**Cell division cycle-associated protein 7 (CDCA7), Homo sapiens [Q9BWT1]**

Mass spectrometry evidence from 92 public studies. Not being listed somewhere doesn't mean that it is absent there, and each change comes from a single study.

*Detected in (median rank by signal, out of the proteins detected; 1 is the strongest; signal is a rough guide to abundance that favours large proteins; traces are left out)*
- CD4+ T cells; #1400 of 7700 (1 study)
- SEM cells; #2800 of 8100 (1 study)
- HAP1 cells; #3000 of 7200 (7 studies, 970 to 4500)
- Jurkat cells; #3600 of 7700 (3 studies, 2700 to 5000)
- MIA PaCa-2 cells; #3600 of 6500 (4 studies, 3000 to 4200)
- induced pluripotent stem cells; #4200 of 8000 (4 studies, 3800 to 6500)
- 1321N1 cells; #4900 of 11000 (1 study)
- HL-60 cells; #3500 of 5600 (2 studies, 3200 to 3800)
- THP-1 cells; #4000 of 7100 (1 study)
- OCI-Ly1 cells; #4200 of 7900 (1 study)
- HEK293 cells; #4200 of 7700 (5 studies, 3700 to 6200)
- THP-1 macrophages; #3700 of 5500 (1 study)
- OE33 cells; #3800 of 5500 (1 study)
- NALM-6 cells; #4700 of 8100 (1 study)
- jejunal enteroids; #4300 of 6700 (1 study)
- HT-29 cells; #4300 of 6800 (1 study)
- TEX cells; #4400 of 6800 (1 study)
- cancer cell lines; #4700 of 7300 (1 study)
- PANC-1 cells; #4900 of 7800 (1 study)
- KYSE-270 cells; #5000 of 8300 (1 study)
- HCT116 cells; #5400 of 8700 (3 studies, 5200 to 5400)
- Merkel cell carcinoma xenograft tumor (Homo sapiens with Mus musculus); #6100 of 11000 (1 study)
- KBM-7 cells; #5100 of 7500 (1 study)
- Huh7 cells; #5300 of 8200 (3 studies, 3300 to 6300)
- D283 Med cells; #5800 of 9600 (1 study)
- embryoid bodies; #5800 of 9500 (1 study)
- K562 cells; #5400 of 8100 (2 studies, 5100 to 5700)
- HEK293T cells; #5600 of 8600 (3 studies, 4300 to 5900)
- SW1463 cells; #5600 of 8600 (1 study)
- SH-SY5Y cells; #6200 of 9400 (1 study)
- lymphoma cell lines; #6100 of 9100 (1 study)
- MDA-MB-468 cells; #7500 of 11000 (1 study)
- LS180 cells; #7600 of 11000 (1 study)

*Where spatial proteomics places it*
- nucleus; NCI-H2009 cells, HEK293 cells
- nucleus, including nucleolus; U251 cells

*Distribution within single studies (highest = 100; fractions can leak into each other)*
- CAL-51 cells 100, HCC1143 cells 60, HCC38 cells 40, BT-20 cells 32, down to T47D cells 17
- Jurkat cells 100, CAL-33 cells 23, HEK293T cells 22, SK-N-AS cells 4

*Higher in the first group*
- human HCT-116 colon cancer cells | CB039 (24 h) vs DMSO | 1.8× (n=4)
- human HCT-116 colon cancer cells | CB093 (24 h) vs DMSO | 1.7× (n=4)
- human HCT116 cells | indisulam (24 h) vs DMSO | 3.5× (n=6)
- human HEK293T cells | chronic heat stress 39 °C for 1 day vs 37 °C, wild type | 3.5× (n=3)
- human HEK293T cells | chronic heat stress 39 °C for 4 days vs 37 °C, wild type | 1.8× (n=3)
- human Huh7 hepatoma cells | MERS-CoV infection (24 h) vs mock | 1.9× (n=3)
- human IMR90 lung fibroblasts | 8 uM Bortezomib (4 h) vs untreated, proliferative cells | 1.7× (n=4)
- human IMR90 lung fibroblasts | 8 uM Bortezomib (4 h) vs untreated, senescent cells | 1.6× (n=4)
- human induced pluripotent stem cells differentiated into keratinocytes in culture | passage 0 vs day 17 of differentiation | quantified only in Passage 0 (n=5)
- human Jurkat T cells | activation for 6 h vs unstimulated | 1.6× (n=3)
- human Jurkat T cells | activation for 18 h vs unstimulated | 1.8× (n=3)
- human MEG-01 megakaryoblastic cells | wild-type FLI1 overexpression vs empty vector | 1.7× (n=4)
- human RD embryonal rhabdomyosarcoma cells | STAU1 knockdown vs control | 3× (n=3)

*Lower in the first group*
- human A375 melanoma cells | vemurafenib (24 h) vs untreated | quantified only in untreated (n=3)
- human A431 epidermoid carcinoma cells | gefitinib (24 h) vs untreated, both with control siRNA | 1.5× (n=3)
- human A431 epidermoid carcinoma cells | gefitinib (48 h) vs untreated, both with control siRNA | 2.1× (n=3)
- human A549 lung epithelial cells | A. baumannii outer membrane vesicles (100 μg/ml, 3 h) vs PBS | 5× (n=5)
- human A549 cells | influenza A virus infection (18 h) vs mock | quantified only in mock (n=3)
- human Calu-3 cells | SARS-CoV-2 infection (24 h) vs mock | 1.5× (n=3)
- cultured human cells | covalent PIN1 inhibitor CL41 vs DMSO | 3.3× (n=2)
- cultured human cells | covalent PIN1 inhibitor CL71 vs DMSO | 2.7× (n=2)
- cultured human cells (FamB set) | Torin plus ATR inhibitor vs Torin alone | 1.9× (n=4)
- embryoid bodies differentiated from human H9 embryonic stem cells vs human H9 embryonic stem cells | embryoid body differentiation vs undifferentiated stem cells | 1.5× (n=3)
- human HCC827 lung adenocarcinoma cells | gefitinib-resistant HCC827/GR vs parental HCC827 | quantified only in HCC827 parental (n=3)
- human HCT116 cells with auxin-inducible degron-tagged UPF1 | auxin-induced UPF1 depletion (12 h) vs DMSO | 1.8× (n=3)
- human HCT116 cells with auxin-inducible degron-tagged UPF1 | auxin-induced UPF1 depletion (15 h) vs DMSO | 1.9× (n=5)
- human HCT116 cells with auxin-inducible degron-tagged UPF1 | auxin-induced UPF1 depletion (18 h) vs DMSO | 2.2× (n=5)
- human HCT116 cells with auxin-inducible degron-tagged UPF1 | auxin-induced UPF1 depletion (24 h) vs DMSO | 4.7× (n=4)
- human HEK293 wild-type cells | hypoxia (1% O2, 1 week) vs normoxia (21% O2) | quantified only in Normoxia (n=3)
- human HEK293T cells | DMAC1 knockout vs wild type | quantified only in wild type (n=3)
- human HEK293T cells | NDUFA8 knockout vs wild type | 1.8× (n=3)
- human HEK293T cells | NDUFAF1 knockout vs wild type | 1.8× (n=3)
- human HEK293T cells | NDUFAF4 knockout vs wild type | 2× (n=3)
- CD34-positive hematopoietic stem cells from mobilized peripheral blood of healthy donors, expanded in vitro | 14 days on 2D polystyrene vs day 0 | 4.8× (n=4)
- CD34-positive hematopoietic stem cells from mobilized peripheral blood of healthy donors, expanded in vitro | 14 days on 3D PDMS scaffolds vs day 0 | 3.1× (n=4)
- human HMC3 microglial cells | narciclasine (24 h) vs DMSO | 3.1× (n=3)
- human HMC3 microglial cells | Torin2 (24 h) vs DMSO | 2.5× (n=3)
- human HT29 colorectal cancer cells | PHD2 and GSTP1 double knockout vs control | 1.9× (n=3)
- proliferative early-passage human IMR90 lung fibroblasts | DMAG-17 (3 days) vs untreated | quantified only in untreated (n=3)
- proliferative early-passage human IMR90 lung fibroblasts | serum starvation (0.01% FBS, 1 day) vs complete medium | quantified only in untreated (n=3)
- proliferative early-passage human IMR90 lung fibroblasts | hydrogen peroxide (2 h, lysed 24 h later) vs untreated | quantified only in untreated (n=3)
- human IMR90 lung fibroblasts | replicative senescence vs proliferative cells | quantified only in Proliferative (n=4)
- human IMR90 lung fibroblasts | replicative senescence vs proliferative | 1.8× (n=4)
- human IMR90 lung fibroblasts | replicative senescence vs proliferative, both treated with 8 uM Bortezomib for 4 h | 1.9× (n=4)
- human hiPSC-derived Ngn2-induced neurons vs human hiPSCs | Ngn2-induced neurons (18 days) vs hiPSCs | 9.8× (n=2)
- human iPSC-derived cells carrying doxycycline-inducible NGN2, cultured feeder-free | day 7 of neuronal induction vs undifferentiated iPSCs | quantified only in iPSC (n=3)
- human iPSC-derived cells carrying doxycycline-inducible NGN2, cultured feeder-free | day 14 of neuronal induction vs undifferentiated iPSCs | quantified only in iPSC (n=3)
- human induced pluripotent stem cells differentiated into keratinocytes in culture | day 17 of differentiation vs day 0 | quantified only in Day 0 (n=5)
- human KOLF2.1J iPSCs differentiated into neurons in culture | day 3 of neuronal differentiation vs undifferentiated iPSCs | 4.7× (n=5)
- human KOLF2.1J iPSCs differentiated into neurons in culture | day 7 of neuronal differentiation vs undifferentiated iPSCs | quantified only in day 0 (n=5)
- human KOLF2.1J iPSCs differentiated into neurons in culture | day 10 of neuronal differentiation vs undifferentiated iPSCs | quantified only in day 0 (n=5)
- human KOLF2.1J iPSCs differentiated into neurons in culture | day 21 of neuronal differentiation vs undifferentiated iPSCs | quantified only in day 0 (n=5)
- human KOLF2.1J iPSCs differentiated into neurons in culture | day 28 of neuronal differentiation vs undifferentiated iPSCs | quantified only in day 0 (n=5)
- human NGN3-inducible iPSC-derived neurons (NGN3m line) differentiated in culture | day 3 vs day 0 of doxycycline-induced NGN3 differentiation | quantified only in Day 0 (n=3)
- human NGN3-inducible iPSC-derived neurons (NGN3m line) differentiated in culture | day 5 vs day 0 of doxycycline-induced NGN3 differentiation | quantified only in Day 0 (n=3)
- human K562 chronic myeloid leukemia cells and their imatinib-resistant derivative ImR | imatinib-resistant ImR vs parental K562, both drug-free | 2.3× (n=4)
- human MIA PaCa-2 pancreatic cancer cells | JPH203 vs untreated | 1.5× (n=3)
- human NCI-H1944 lung adenocarcinoma cells | IFN-γ (24 h) vs no IFN-γ, both with negative control siRNA | 1.7× (n=3)
- human NCI-H1944 lung adenocarcinoma cells | IFN-γ (48 h) vs no IFN-γ, both with negative control siRNA | 2.1× (n=3)
- human NCI-H1944 lung adenocarcinoma cells | IFN-γ (24 h) vs no IFN-γ, both with PTP4A1 siRNA | 2.6× (n=3)
- human NCI-H1944 lung adenocarcinoma cells | IFN-γ (48 h) vs no IFN-γ, both with PTP4A1 siRNA | 3.4× (n=3)
- human NCI-H660 cells | compound T (48 h) vs DMSO | 2.8× (n=3)
- human OCI-Ly18 diffuse large B cell lymphoma cells | DOT1L inhibitor plus EZH2 inhibitor vs DMSO | 1.7× (n=4)
- human PANC-1 pancreatic carcinoma cells | vvDD-IL15 vaccinia virus infection vs mock | 1.4× (n=4)
- human PANC-1 pancreatic carcinoma cells | vvDD-IL2 vaccinia virus infection vs mock | 1.5× (n=4)
- human PANC-1 pancreatic cancer cells | PRLX-93936 (500 nM, 6 h) vs DMSO | 1.9× (n=2)
- human PANC-1 pancreatic cancer cells | PRLX-93936 (500 nM, 10 h) vs DMSO | 3× (n=3)
- human PANC-1 pancreatic cancer cells | RMC-7977 (168 h) vs DMSO | 3× (n=3)
- human PaTu-8902 pancreatic cancer cells | 5 uM brequinar (24 h) vs DMSO | 2.5× (n=3)
- human SEM B-cell acute lymphoblastic leukemia cells carrying an auxin-inducible degron on CTCF | CTCF degradation by IAA (24 h) vs untreated | 1.5× (n=3)
- human SEM B-cell acute lymphoblastic leukemia cells carrying an auxin-inducible degron on CTCF | CTCF degradation by IAA (48 h) vs untreated | 1.7× (n=3)
- human SH-SY5Y neuroblastoma cells | differentiation for 10 days vs undifferentiated, wild type | quantified only in WT undifferentiated (n=3)
- human SW1222 colorectal cancer cells | hypoxia vs normoxia, both at pH 7.4 | 2.8× (n=3)
- human SW1222 colorectal cancer cells | hypoxia vs normoxia, both at pH 6.4 | 11× (n=3)
- human SW1222 colorectal cancer cells | acidic pH 6.4 vs pH 7.4, both in hypoxia | 9.8× (n=3)
- human naive pluripotent stem cells differentiated in 2D culture toward trophectoderm | 2% DMSO vs N2B27 medium without DMSO | 1.8×
- chromatin fraction of human U2OS cells | H2O2 (60 min) vs untreated | 2.1× (n=4)

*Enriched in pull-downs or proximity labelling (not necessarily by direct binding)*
- human NCI-H69 small cell lung cancer cells | EZH2 ProtA-TurboID vs IgG control, after DMSO | 2.5× (n=3)
- streptavidin pull-downs after antibody-targeted ProtA-Turbo biotinylation in human U937 cells | H3K9me3-targeted ProtA-Turbo vs IgG-targeted control | 6.2× (n=3)

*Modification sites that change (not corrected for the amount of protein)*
- K9 acetylation (Q9BWT1): human HAP1 cells | MS-275 (3 µM, 24 h) vs untreated | 2.2× higher (n=3)
- S190 phosphorylation (Q9BWT1): human pancreatic ductal adenocarcinoma cells | copanlisib (24 h) vs vehicle control (24 h) | 2.2× lower (n=3)
- S190 phosphorylation (Q9BWT1): human pancreatic ductal adenocarcinoma cells | copanlisib plus subasumstat (24 h) vs vehicle control (24 h) | 2.4× lower (n=3)
- S190 phosphorylation (Q9BWT1): human pluripotent stem cells differentiating into cerebral organoids | 4 days vs 0 min of differentiation | 1.8× lower (n=4)
- S190 phosphorylation (Q9BWT1): human pluripotent stem cells differentiating into cerebral organoids | 8 days vs 0 min of differentiation | 1.9× lower (n=4)